== srlB PTS system glucitol/sorbitol-specific EIIA component, Escherichia coli [P05706] ==

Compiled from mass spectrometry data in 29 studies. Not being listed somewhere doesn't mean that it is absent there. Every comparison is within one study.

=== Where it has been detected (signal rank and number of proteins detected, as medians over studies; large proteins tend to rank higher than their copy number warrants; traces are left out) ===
cultured cells  rank 660 of 1900 (22 studies, middle half 420 to 1100)
cultured cells (Escherichia coli with Escherichia virus T7)  rank 1300 of 2700 (1 study)
biofilm  rank 1800 of 2500 (1 study)

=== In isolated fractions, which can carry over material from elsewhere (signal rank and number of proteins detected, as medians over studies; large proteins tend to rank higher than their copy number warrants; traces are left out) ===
cultured cells, insoluble fraction  rank 310 of 1100 (1 study)

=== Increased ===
Escherichia coli MG1655 cultures | CP4-57 prophage deletion vs wild type, mid-log in LB | 1.5-fold (n=3)
Escherichia coli BW25113 cells grown anaerobically in LB with nitrate | tusA deletion vs wild type | 2.8-fold (n=3)
Escherichia coli BW25113 cells grown anaerobically in LB with nitrate | mnmA deletion vs wild type | 2.4-fold (n=3)

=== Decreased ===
Escherichia coli K-12 MG1655 cells | L31 deletion vs wild type | 3.3-fold (n=3)
Escherichia coli MG1655 cells grown in LB | dnaKJ deletion vs wild type | 3.2-fold (n=2)
Escherichia coli MG1655 cells grown in LB | dnaKJ and lon deletion vs wild type | 1.8-fold (n=2)
Escherichia coli ATCC 25922 grown to early stationary phase in Mueller-Hinton broth | nitroxoline-resistant mutant M7 vs wild type | 1.6-fold (n=4)
Escherichia coli ATCC 25922 cells grown in LB to early stationary phase | corramycin (0.125x MIC) vs DMSO | 1.5-fold (n=4)
Escherichia coli BW25113 cells grown in Mueller Hinton broth, exponential phase | tolC ybjP double deletion vs wild type, exponential phase | 1.5-fold (n=3)
soluble fraction of E. coli delta metC cells grown in minimal medium to stationary phase | Resc4 expression vs natural metC expression | quantified only in metC soluble (n=3)

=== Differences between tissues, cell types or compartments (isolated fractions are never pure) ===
Escherichia coli K-12 MG1655 cells grown in LB to early stationary phase | Tris/Triton X-100-soluble fraction vs Tris-soluble fraction | quantified only in Tris-soluble (n=3)